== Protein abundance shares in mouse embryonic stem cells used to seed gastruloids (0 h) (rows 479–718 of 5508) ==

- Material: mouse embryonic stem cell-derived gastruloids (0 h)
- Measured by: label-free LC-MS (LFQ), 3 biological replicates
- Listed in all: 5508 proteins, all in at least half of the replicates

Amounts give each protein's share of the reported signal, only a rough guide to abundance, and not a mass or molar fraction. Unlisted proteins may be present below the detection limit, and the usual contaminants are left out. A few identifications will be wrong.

Gsta4: 430 ppm; Ppib: 420 ppm; Huwe1: 420 ppm; Shmt2: 420 ppm; Rpn2: 420 ppm; Snrpd3: 420 ppm; Idh3a: 420 ppm; Srsf7: 420 ppm; Csde1: 420 ppm; Snrnp70: 420 ppm; Rpl36a: 420 ppm; Atp6v1a: 410 ppm; Rps21: 410 ppm; Tpp2: 410 ppm.
Ipo7: 410 ppm; Fubp1: 410 ppm; Copb2: 410 ppm; Heatr1: 410 ppm; Nploc4: 410 ppm; Utp20: 410 ppm; Usp7: 410 ppm; Hcfc1: 410 ppm; Hat1: 410 ppm; Mapk1: 400 ppm; Septin1: 400 ppm; Tars1: 400 ppm; Cdc37: 400 ppm; Ogdh: 400 ppm.
Ktn1: 400 ppm; Ola1: 400 ppm; Raly: 400 ppm; Aldh9a1: 400 ppm; Smc4: 400 ppm; Psat1: 400 ppm; Calm3/Calm2/Calm1/…: 400 ppm; Srsf2: 400 ppm; Hint1: 390 ppm; Actl6a: 390 ppm; Prps2: 390 ppm; Gtpbp4: 390 ppm; Anp32a: 390 ppm; Hdgf: 390 ppm.
Cdk1: 390 ppm; Atxn2l: 380 ppm; Uqcrc1: 380 ppm; Psme1: 380 ppm; Kif5b: 380 ppm; Nolc1: 380 ppm; Flnc: 380 ppm; Atp5pb: 380 ppm; Ube2n: 380 ppm; Pes1: 380 ppm; Eif3k: 380 ppm; Nup98: 370 ppm; Lin28a: 370 ppm; Snu13: 370 ppm.
Ube2i: 370 ppm; Dnaja1: 370 ppm; Eif5b: 370 ppm; Rac1/Rac2: 370 ppm; Prdx4: 370 ppm; Ass1: 370 ppm; Lbr: 370 ppm; Rps15: 360 ppm; Psph: 360 ppm; Pdcd6ip: 360 ppm; Ddx18: 360 ppm; Coro1c: 360 ppm; Ak2: 360 ppm; Anln: 360 ppm.
Alyref: 360 ppm; Pnp: 360 ppm; Gspt1: 360 ppm; Farsb: 360 ppm; Capzb: 360 ppm; Dpp3: 350 ppm; Pelp1: 350 ppm; Copg1: 350 ppm; Ube2l3: 350 ppm; Pdhb: 350 ppm; Rnh1: 350 ppm; Nars1: 350 ppm; Rbm14: 350 ppm; Hells: 350 ppm.
Sf3a3: 350 ppm; Slc25a4: 350 ppm; Ddx46: 340 ppm; Prrc2c: 340 ppm; Nsf: 340 ppm; Glo1: 340 ppm; Bzw1: 340 ppm; Psmb5: 340 ppm; Tjp2: 340 ppm; Vps35: 340 ppm; Ddx17: 340 ppm; Dis3: 340 ppm; Hadha: 340 ppm; Acaca: 340 ppm.
Plaa: 340 ppm; Ilf2: 330 ppm; Yars1: 330 ppm; Pabpc4: 330 ppm; Nmt1: 330 ppm; Cox4i1: 330 ppm; Eif3g: 330 ppm; Farsa: 330 ppm; Mtap: 330 ppm; Erh: 330 ppm; Adss2: 330 ppm; Psmb6: 330 ppm; Psmb2: 330 ppm; Polr2a: 330 ppm.
Myef2: 330 ppm; Arcn1: 330 ppm; Vapa: 330 ppm; Sarnp: 330 ppm; Lonp1: 330 ppm; Nup155: 330 ppm; Tubb6: 330 ppm; Psma2: 320 ppm; Tomm70: 320 ppm; Ehd1: 320 ppm; Rab6a: 320 ppm; Ckap5: 320 ppm; Rbbp4: 320 ppm; Cops4: 320 ppm.
Tomm34: 320 ppm; Api5: 320 ppm; Lyar: 320 ppm; Puf60: 320 ppm; Pabpn1: 310 ppm; Psmb7: 310 ppm; Fh: 310 ppm; Pds5a: 310 ppm; Cnot1: 310 ppm; Gbp1: 310 ppm; Mthfd1l: 310 ppm; Eif3m: 310 ppm; Thrap3: 310 ppm; Mtco2: 310 ppm.
Mapre1: 310 ppm; Csnk2a1: 310 ppm; Tcof1: 310 ppm; Ftsj3: 310 ppm; Tjp1: 310 ppm; Rab7a: 310 ppm; Uchl3/Uchl4: 300 ppm; Pitrm1: 300 ppm; Dnmt1: 300 ppm; G6pdx: 300 ppm; Skp1: 300 ppm; Rps24: 300 ppm; Sec31a: 300 ppm; Psmd14: 300 ppm.
Psme2: 300 ppm; Eif4g2: 300 ppm; Cndp2: 300 ppm; Psmd8: 300 ppm; Rrbp1: 300 ppm; Psmb3: 300 ppm; Cbx3: 300 ppm; Rad50: 300 ppm; Uchl1: 300 ppm; Tagln: 300 ppm; Dkc1: 300 ppm; Plin3: 300 ppm; Actr3: 290 ppm; Ppp2cb: 290 ppm.
Ipo4: 290 ppm; Dnaja2: 290 ppm; Hprt1: 290 ppm; Septin11: 290 ppm; Adsl: 290 ppm; Prep: 290 ppm; Bub3: 290 ppm; Prmt5: 290 ppm; Slc2a1: 290 ppm; U2surp: 290 ppm; Wdr1: 290 ppm; Ap2a1: 290 ppm; Nsfl1c: 290 ppm; Usp5: 290 ppm.
Aimp1: 290 ppm; Eif6: 290 ppm; Actr2: 290 ppm; Rab11b/Rab11a: 290 ppm; U2af1: 290 ppm; Ncapd2: 290 ppm; H2az2/H2az1: 290 ppm; Dcakd: 290 ppm; Xpo5: 290 ppm; Ctnnd1: 290 ppm; Elob: 290 ppm; Cdc42: 290 ppm; Rdx: 290 ppm; Banf1: 290 ppm.
Apex1: 280 ppm; Psmd7: 280 ppm; Ddx42: 280 ppm; Capza2: 280 ppm; Septin7: 280 ppm; Cdv3: 280 ppm; Nme1: 280 ppm; Smc1a: 280 ppm; Bsg: 280 ppm; Cyb5r3: 280 ppm; Birc6: 280 ppm; Bop1: 280 ppm; Letm1: 280 ppm; Grpel1: 280 ppm.
Snrpd1: 280 ppm; Psmd4: 280 ppm; Pspc1: 280 ppm; Ptk7: 280 ppm; Elp1: 280 ppm; Smc3: 280 ppm; Uso1: 280 ppm; Abcf1: 280 ppm; Polr2b: 280 ppm; Ppp2r5d: 280 ppm; Sall4: 280 ppm; Gnb2: 280 ppm; Dnmt3b: 280 ppm; Prpf6: 280 ppm.
Cttn: 280 ppm; Nup153: 280 ppm; Xpnpep1: 280 ppm; Smarca4: 280 ppm; Arid1a: 280 ppm; Psmb4: 280 ppm; Ctsd: 270 ppm; Gtf2i: 270 ppm; Rpa1: 270 ppm; Isyna1: 270 ppm; Slc25a13: 270 ppm; Nup133: 270 ppm; Eif3j2/Eif3j1: 270 ppm; Psme3: 270 ppm.
Ppat: 270 ppm; Hnrnpa0: 270 ppm.